Title: Polar lipids of white adipose tissue from sedentary male F344 rats

Adult male Fischer 344 rats kept sedentary for 8 weeks, as controls for a progressive treadmill endurance training programme, provided the white adipose tissue sampled here. The tissue was extracted with isopropanol and profiled by reversed-phase LC-MS in negative ion mode, which detects glycerophospholipids, sphingolipids and free fatty acids well but captures little of the triglyceride that fills adipocytes.

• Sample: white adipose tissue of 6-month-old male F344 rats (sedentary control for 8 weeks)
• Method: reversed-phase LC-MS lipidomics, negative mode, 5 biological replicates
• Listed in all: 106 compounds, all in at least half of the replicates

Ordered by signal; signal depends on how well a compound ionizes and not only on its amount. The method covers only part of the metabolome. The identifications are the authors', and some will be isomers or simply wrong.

• PE 18:0_20:4
• PC 16:0_18:1
• PC 16:0_20:4
• PC 18:0_20:4
• PE O-16:1/20:4
• PE O-18:1/20:4
• SM 34:1;O2
• PC 18:0_18:2
• Cer 42:2;O2
• PI 18:0_20:4
• PC 16:0_18:2
• PC 16:0_16:0
• PE O-18:2/20:4 or PE O-16:1/22:5
• SM 42:2;O2
• PC 16:0_20:1 or PC 18:0_18:1
• SM 42:1;O2
• Cer 42:1;O2
• Cer 34:1;O2
• PC 16:0_22:5 or PC 18:1_20:4
• PS 18:0_20:4
• PE 18:0_18:2
• LPC 18:0
• SM 40:1;O2
• PE O-34:2
• PS 18:0_18:1
• LPC 16:0
• PE 38:5
• PE 18:0_18:1
• PE O-18:3/18:1
• SM 36:1;O2
• PC 18:1_18:2
• PE O-16:1/22:4
• PE O-18:2/18:1
• PC O-16:1/20:4
• PE 16:0_20:4
• PS 18:0_18:2
• PC 32:1
• Cer 41:2;O2
• PE 18:1_18:1
• PS O-20:3/20:4
• PE 18:1_18:2
• PE O-18:1/22:4
• PC 18:1_18:1
• PE 18:0_22:4
• PE O-38:7
• PE 16:0_18:1
• PC O-18:1/20:4
• PE O-18:1/22:5
• SM 42:3;O2
• PE 16:0_18:2
• PE O-18:1/22:6 or PE O-22:7/18:0
• Cer 41:1;O2
• SM 38:1;O2
• Cer 36:1;O2
• FA 20:4
• SM 40:2;O2
• Cer 40:2;O2
• PS 18:0_22:4
• PE 18:0_22:6
• PG 16:0_18:1
• PE 18:0_22:5
• PI 16:0_20:4
• PC O-34:1
• PE O-18:3_20:4
• PE O-17:1_20:4
• PE O-18:0/22:4
• PC 18:2_20:4
• PE O-40:8
• SM 40:0;O3
• PC 18:2/18:2
• PC 40:5
• SM 34:0;O2
• PE 16:0_22:6
• PE O-18:2/22:4
• FA 22:6
• SM 41:2;O2
• PE O-18:2/18:2
• PE O-17:1/20:4
• PI 18:1_20:4
• PE O-16:1_18:2
• PC O-16:0/16:1
• PC 18:0_22:6
• PE O-18:1/18:2
• SM 36:2;O2
• PC 17:0_20:4
• PE 16:0_22:4
• PC 18:0_20:3
• LPE 18:0
• PS 18:0_22:5
• HexCer 42:2;O2
• HexCer 42:1;O2
• PE O-16:1_20:4
• PC O-32:0
• LPE O-15:0
• PE 18:1_22:6 or PE 18:0_22:7
• PS O-18:3/22:4
• PS O-20:3/22:4
• PC 17:0_18:2
• CL 72:8
• PC 18:0/18:0
• Cer 36:2;O2
• HexCer 40:1;O2
• Cholesterol sulfate
• LPE 20:0
• HexCer 41:1;O3
• Hex2Cer 40:3;O2

Arachidonic acid (20:4) is a recurring chain among the most intense species, in PE 18:0_20:4, PC 16:0_20:4, PC 18:0_20:4, PI 18:0_20:4 and several ether-linked PE species. Sphingomyelins and very-long-chain ceramides also rank prominently. Storage triglycerides ionize poorly in this mode and do not appear in the list.